CHLRE_11g468050v5 – Uncharacterized protein in Chlamydomonas reinhardtii

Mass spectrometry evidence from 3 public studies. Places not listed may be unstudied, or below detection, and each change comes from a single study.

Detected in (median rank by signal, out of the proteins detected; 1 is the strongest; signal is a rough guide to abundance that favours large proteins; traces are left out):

- cultured cells — no. 6300 of 11000 (1 study)

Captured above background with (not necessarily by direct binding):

- anti-HA pull-downs of plastid ribosomes (uL5c-HA) from Chlamydomonas reinhardtii CC-1690 cells vs anti-HA pull-downs from Chlamydomonas reinhardtii CC-1690 cells without HA-tagged protein; uL5c-HA pull-down vs untagged control, both after 15 min at 40 °C: quantified only in L5-HA 15 min heat (n=3)
- anti-HA pull-downs of plastid ribosomes (uL5c-HA) from Chlamydomonas reinhardtii CC-1690 cells vs anti-HA pull-downs from Chlamydomonas reinhardtii CC-1690 cells without HA-tagged protein; uL5c-HA pull-down vs untagged control, both after 180 min at 40 °C: quantified only in L5-HA 180 min heat (n=3)
- streptavidin pull-downs of biotinylated proteins from membrane extracts of Chlamydomonas reinhardtii UVM4 cells; VIPP1-TurboID pull-down vs mCherry-TurboID, both after 2 mM H2O2 for 4 h, in vitro labeled membranes: quantified only in VIPP1 H2O2 (n=3)
- streptavidin pull-downs of biotinylated proteins from membrane extracts of Chlamydomonas reinhardtii UVM4 cells; VIPP2-TurboID pull-down vs mCherry-TurboID, both after 2 mM H2O2 for 4 h, in vitro labeled membranes: quantified only in VIPP2 H2O2 (n=3)